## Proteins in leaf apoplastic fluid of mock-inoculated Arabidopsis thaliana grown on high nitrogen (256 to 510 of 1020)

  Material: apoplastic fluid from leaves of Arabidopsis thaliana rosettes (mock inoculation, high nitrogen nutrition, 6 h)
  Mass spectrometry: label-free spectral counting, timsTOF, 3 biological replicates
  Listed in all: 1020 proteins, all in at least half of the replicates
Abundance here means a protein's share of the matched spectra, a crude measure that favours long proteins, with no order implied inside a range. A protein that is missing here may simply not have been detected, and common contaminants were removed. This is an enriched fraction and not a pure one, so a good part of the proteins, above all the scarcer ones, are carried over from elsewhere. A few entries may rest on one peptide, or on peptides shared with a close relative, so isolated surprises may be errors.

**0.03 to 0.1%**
Oxalate--CoA ligase (AAE3); Alpha carbonic anhydrase 1, chloroplastic (ACA1); Aconitate hydratase 1 (ACO1); Aconitate hydratase 3, mitochondrial (ACO3); Acyl carrier protein 3, chloroplastic (ACP3); Actin-depolymerizing factor 2 (ADF2); Glucose-1-phosphate adenylyltransferase large subunit 1, chloroplastic (ADG2); Non-classical arabinogalactan protein 31 (AGP31); AIG2-like protein D (AIG2LD); Auxin-induced in root cultures protein 12 (AIR12); Alanine aminotransferase 1, mitochondrial (ALAAT1); Aldehyde dehydrogenase family 2 member C4 (ALDH2C4); Succinate-semialdehyde dehydrogenase, mitochondrial (ALDH5F1); Alpha-amylase 1 (AMY1); NADPH-dependent alkenal/one oxidoreductase, chloroplastic (AOR); Aminopeptidase M1 (APM1); Glucose-1-phosphate adenylyltransferase small subunit, chloroplastic (APS1); L-ascorbate peroxidase S, chloroplastic/mitochondrial (APXS); Basic blue protein (ARPN); Aspartate aminotransferase, chloroplastic (ASP5); Germin-like protein subfamily 2 member 2 (At1g02335); Glycoside hydrolase family 19 catalytic domain-containing protein (At1g02360); Probable pectate lyase 1 (At1g04680); Thioredoxin-like 4, chloroplastic (At1g07700); Pathogenesis-related thaumatin superfamily protein (At1g19320); (thale cress) hypothetical protein (At1g21500); DPP6 N-terminal domain-like protein (At1g21680); Lectin-like protein At1g53070 (At1g53070).
Probable elongation factor 1-gamma 2 (At1g57720); Plant/protein (At1g65900); Probable lactoylglutathione lyase, chloroplastic (At1g67280); Probable phosphoglucomutase, cytoplasmic 2 (At1g70730); DUF7734 domain-containing protein (At2g01755); GDSL esterase/lipase At2g03980 (At2g03980); Pyridoxamine 5'-phosphate oxidase family protein (At2g04690); Leucine-rich repeat (LRR) family protein (At2g15320); Cell wall hydroxyproline-rich glycoprotein (At2g19780); Berberine bridge enzyme-like 16 (At2g34810); Putative chloroplast RNA binding protein (At2g35410); Appr-1-p processing enzyme family protein (At2g40600); Endochitinase At2g43590 (At2g43590); glucan endo-1,3-beta-D-glucosidase (At3g07320); Eukaryotic translation initiation factor 3 subunit like protein (At3g11400); Hydrophobic seed protein domain-containing protein (At3g22120); Dienelactone hydrolase domain-containing protein (At3g23600); Glutathione reductase, cytosolic (At3g24170); acid phosphatase (At3g44620); Malate dehydrogenase, chloroplastic (At3g47520); GDSL esterase/lipase At3g48460 (At3g48460); Eukaryotic aspartyl protease family protein (At3g51330); Ketol-acid reductoisomerase, chloroplastic (At3g58610); Pectin lyase-like superfamily protein (At3g61490); Pectinesterase inhibitor domain-containing protein (At3g62820); Putative lipid-binding protein At4g00165 (At4g00165); GDSL esterase/lipase At4g01130 (At4g01130); Uncharacterized oxidoreductase At4g09670 (At4g09670).
(S)-ureidoglycine aminohydrolase cupin domain-containing protein (At4g10300); Translation initiation factor IF-1, chloroplastic (At4g11175); (thale cress) hypothetical protein (At4g12390); Gamma interferon responsive lysosomal thiol (GILT) reductase family protein (At4g12900); Receptor Serine/Threonine kinase-like protein (At4g18253); GDSL esterase/lipase At4g18970 (At4g18970); (thale cress) hypothetical protein (At4g21620); Pectin lyase-like superfamily protein (At4g23500); GDSL esterase/lipase At4g28780 (At4g28780); Cell wall hydroxyproline-rich glycoprotein (At4g29240); Thioredoxin-like 2-2, chloroplastic (At4g29670); Costars family protein At4g33640 (At4g33640); Glucan endo-1,3-beta-glucosidase 7 (At4g34480); Thaumatin-like protein (At4g38670); Haloacid dehalogenase-like hydrolase domain-containing protein At4g39970 (At4g39970); Aspartyl protease family protein At5g10770 (At5g10770); Proline-tRNA ligase (DUF1680) (At5g12950); Thioredoxin F2, chloroplastic (At5g16400); Bulb-type lectin domain-containing protein (At5g18470); 30S ribosomal protein (At5g24490); PsbP C-terminal domain-containing protein (At5g27390); (thale cress) hypothetical protein (At5g41050); Thylakoid lumenal 15.0 kDa protein 2, chloroplastic (At5g52970); glucose-6-phosphate 1-epimerase (At5g57330); AT5g58110/k21l19_90 (At5g58110); Malate dehydrogenase [NADP], chloroplastic (At5g58330); Probable pectate lyase 22 (At5g63180); glucose-6-phosphate 1-epimerase (At5g66530).
(thale cress) hypothetical protein (At5g66590); Thioredoxin X, chloroplastic (ATHX); ATP synthase subunit beta, chloroplastic (atpB); Defensin-like protein 194 (ATTI3); 2-Cys peroxiredoxin BAS1, chloroplastic (BAS1); Beta-glucosidase 40 (BGLU40); Protein BTR1 (BTR1); Cell wall / vacuolar inhibitor of fructosidase 1 (C/VIF1); Cathepsin B-like protease 3 (CATHB3); Thioredoxin-like protein CDSP32, chloroplastic (CDSP32); Endoglucanase 8 (CEL1); Chaperone protein ClpC1, chloroplastic (CLPC1); Cystine lyase CORI3 (CORI3); Calvin cycle protein CP12-1, chloroplastic (CP12-1); Calvin cycle protein CP12-2, chloroplastic (CP12-2); 20 kDa chaperonin, chloroplastic (CPN20); Coproporphyrinogen-III oxidase 1, chloroplastic (CPX1); Putative cysteine-rich receptor-like protein kinase 9 (CRK9); Superoxide dismutase [Cu-Zn] 1 (CSD1); Chloroplast stem-loop binding protein of 41 kDa a, chloroplastic (CSP41A); Amine oxidase [copper-containing] gamma 2 (CuAOgamma2); Fructose-1,6-bisphosphatase, cytosolic (CYFBP); Peptidyl-prolyl cis-trans isomerase CYP19-3 (CYP19-3); Peptidyl-prolyl cis-trans isomerase CYP38, chloroplastic (CYP38); Bifunctional L-3-cyanoalanine synthase/cysteine synthase C1, mitochondrial (CYSC1); LL-diaminopimelate aminotransferase, chloroplastic (DAP); Protein DUF642 L-GALACTONO-1,4-LACTONE-RESPONSIVE GENE 2 (DGR2); Dihydroxy-acid dehydratase, chloroplastic (DHAD).
Glutathione S-transferase DHAR3, chloroplastic (DHAR3); Dirigent protein 6 (DIR6); Mannosylglycoprotein endo-beta-mannosidase (EBM); ERBB-3 BINDING PROTEIN 1 (EBP1); Early nodulin-like protein 15 (ENODL15); Early nodulin-like protein 17 (ENODL17); Endochitinase EP3 (EP3); Protein EXORDIUM-like 1 (EXL1); Protein EXORDIUM-like 5 (EXL5); Expansin-like A2 (EXLA2); Fatty-acid-binding protein 3, chloroplastic (FAP3); Fructose-bisphosphate aldolase 6, cytosolic (FBA6); Fructose-bisphosphate aldolase 8, cytosolic (FBA8); Ferredoxin-2, chloroplastic (FD2); Peptidyl-prolyl cis-trans isomerase FKBP16-3, chloroplastic (FKBP16-3); Fasciclin-like arabinogalactan protein 2 (FLA2); Berberine bridge enzyme-like 3 (FOX1); Alpha-L-fucosidase 3 (FXG1); Glyceraldehyde-3-phosphate dehydrogenase GAPA1, chloroplastic (GAPA1); Glyceraldehyde-3-phosphate dehydrogenase GAPB, chloroplastic (GAPB); Gibberellin-regulated protein 14 (GASA14); Gibberellin-regulated protein 4 (GASA4); Gibberellin-regulated protein 6 (GASA6); Glutamate dehydrogenase 2 (GDH2); Glycerophosphodiester phosphodiesterase GDPDL1 (GDPDL1); Glycerophosphodiester phosphodiesterase GDPDL3 (GDPDL3); Gamma-glutamylcyclotransferase 2-3 (GGCT2;3); Glycine dehydrogenase (decarboxylating) 2, mitochondrial (GLDP2).
Germin-like protein subfamily 2 member 4 (GLP10); D-glycerate 3-kinase, chloroplastic (GLYK); Probable glutathione peroxidase 2 (GPX2); 14-3-3-like protein GF14 chi (GRF1); 14-3-3-like protein GF14 epsilon (GRF10); 14-3-3-like protein GF14 omega (GRF2); Glycine-rich protein 3 short isoform (GRP3S); Glutaredoxin-C2 (GRXC2); Glutaredoxin-C4 (GRXC4); Glutaredoxin-C5, chloroplastic (GRXC5); Monothiol glutaredoxin-S12, chloroplastic (GRXS12); Monothiol glutaredoxin-S14, chloroplastic (GRXS14); Glutathione S-transferase F10 (GSTF10); Glutathione S-transferase L3 (GSTL3); Alpha-glucan water dikinase 1, chloroplastic (GWD1); Photosystem II stability/assembly factor HCF136, chloroplastic (HCF136); Hevein-like preproprotein (HEL); Delta-aminolevulinic acid dehydratase 1, chloroplastic (HEMB1); Uroporphyrinogen decarboxylase 2, chloroplastic (HEME2); Beta-hexosaminidase 1 (HEXO1); Protein HHL1, chloroplastic (HHL1); Thiocyanate methyltransferase 1 (HOL1); Stress-response A/B barrel domain-containing protein HS1 (HS1); Leucine aminopeptidase 1 (LAP1); Leucine-rich repeat extensin-like protein 3 (LRX3); Protein LHCP TRANSLOCATION DEFECT (LTD); Non-specific lipid-transfer protein 5 (LTP5); Monodehydroascorbate reductase 2 (MDAR2).
Malate dehydrogenase 1, cytoplasmic (MDH1); Methylesterase 2 (MES2); MD-2-related lipid-recognition protein 3 (ML3); Enoyl-[acyl-carrier-protein] reductase [NADH], chloroplastic (MOD1); Puromycin-sensitive aminopeptidase (MPA1); Peptide methionine sulfoxide reductase A4, chloroplastic (MSR4); Nucleoside diphosphate kinase 1 (NDK1); CDGSH iron-sulfur domain-containing protein NEET (NEET); Ferredoxin--nitrite reductase, chloroplastic (NIR1); Thiohydroximate-O-sulfate sulfur/sulfate-lyase (nitrile-forming) NSP1 (NSP1); Cysteine synthase, chloroplastic/chromoplastic (OASB); 12-oxophytodienoate reductase 3 (OPR3); Co-chaperone protein p23-1 (P23-1); Pectin acetylesterase 8 (PAE8); Probable inactive purple acid phosphatase 1 (PAP1); Purple acid phosphatase 10 (PAP10); Purple acid phosphatase 18 (PAP18); Bifunctional purple acid phosphatase 26 (PAP26); Probable inactive purple acid phosphatase 29 (PAP29); Patellin-1 (PATL1); Plasma membrane-associated cation-binding protein 1 (PCAP1); Pyruvate dehydrogenase E1 component subunit alpha-3, chloroplastic (PDH-E1 ALPHA); Protein disulfide isomerase-like 1-1 (PDIL1-1); Protein disulfide-isomerase like 2-1 (PDIL2-1); Plasmodesmata-located protein 2 (PDLP2); Plasmodesmata-located protein 3 (PDLP3); Peroxidase 34 (PER34); Peroxidase 50 (PER50).
Peroxidase 63 (PER63); Peroxidase 67 (PER67); Plastocyanin minor isoform, chloroplastic (PETE); Polyprotein of EF-Ts, chloroplastic (PETs); Glucose-6-phosphate isomerase 1, chloroplastic (PGI1); Phosphoglycerate kinase 1, chloroplastic (PGK1); 2,3-bisphosphoglycerate-independent phosphoglycerate mutase 1 (PGM1); Probable pectinesterase/pectinesterase inhibitor 25 (PME25); Probable pectinesterase/pectinesterase inhibitor 34 (PME34); Probable pectinesterase/pectinesterase inhibitor 35 (PME35); Pectinesterase inhibitor 11 (PMEI11); Pectinesterase inhibitor 7 (PMEI7); Photosynthetic NDH subunit of lumenal location 5, chloroplastic (PNSL5); PsbP domain-containing protein 2, chloroplastic (PPD2); PsbP domain-containing protein 4, chloroplastic (PPD4); Profilin-1 (PRF1); Photosystem I reaction center subunit IV A, chloroplastic (PSAE1); Photosystem II reaction center PSB28 protein, chloroplastic (PSB28); Oxygen-evolving enhancer protein 1-1, chloroplastic (PSBO1); Photosystem II 5 kDa protein, chloroplastic (PSBT); Small ribosomal subunit protein cS22 (PSRP2); Glutaminyl-peptide cyclotransferase (QCT); Ras-related protein RABH1b (RABH1B); GTP-binding nuclear protein Ran-1 (RAN1); Glycine-rich RNA-binding protein 7 (RBG7); Glycine-rich RNA-binding protein 8 (RBG8); Reactive Intermediate Deaminase A, chloroplastic (RIDA); Ribonuclease 1 (RNS1).
Probable ribose-5-phosphate isomerase 3, chloroplastic (RPI3); Large ribosomal subunit protein uL11c (RPL11); Subtilisin-like protease SBT1.2 (SBT1.2); Subtilisin-like protease SBT1.4 (SBT1.4); Subtilisin-like protease SBT1.5 (SBT1.5); Subtilisin-like protease SBT3.13 (SBT3.13); Subtilisin-like protease SBT4.11 (SBT4.11); Subtilisin-like protease SBT1.1 (SBTI1.1); Serine carboxypeptidase-like 27 (SCPL27); Serine carboxypeptidase-like 45 (SCPL45); Serine carboxypeptidase-like 48 (SCPL48); S-formylglutathione hydrolase (SFGH); Serine hydroxymethyltransferase 4 (SHM4); Assimilatory sulfite reductase (ferredoxin), chloroplastic (SIR); Monocopper oxidase-like protein SKU5 (SKU5); Protein STRICTOSIDINE SYNTHASE-LIKE 11 (SSL11); Protein trichome birefringence-like 40 (TBL40); Protein trichome birefringence-like 41 (TBL41); Protein trichome birefringence-like 45 (TBL45); Trigger factor-like protein TIG, Chloroplastic (TIG); Triosephosphate isomerase, chloroplastic (TIM); Toll/interleukin-1 receptor-like protein (TIR); Receptor-like kinase TMK3 (TMK3); Elongation factor Tu, chloroplastic (TUFA); Ubiquitin-conjugating enzyme E2 variant 1D (UEV1D); UDP-glucose 6-dehydrogenase 2 (UGD2); Stress-response A/B barrel domain-containing protein UP3 (UP3); V-type proton ATPase subunit C (VHA-C).
Probable xyloglucan endotransglucosylase/hydrolase protein 18 (XTH18); Probable xyloglucan endotransglucosylase/hydrolase protein 25 (XTH25); Endo-1,4-beta-xylanase 5 (XYN5).